Neurospora crassa inh1, F(1)-ATPase inhibitor IF(1), mitochondrial

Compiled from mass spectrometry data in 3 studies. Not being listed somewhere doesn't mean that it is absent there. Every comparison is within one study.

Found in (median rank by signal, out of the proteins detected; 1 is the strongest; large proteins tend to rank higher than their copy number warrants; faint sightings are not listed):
  cultured cells | #760 of 3200 (2 studies, 480 to 1000)
  conidia | #1400 of 3600 (1 study)
  mycelium | #1600 of 3600 (1 study)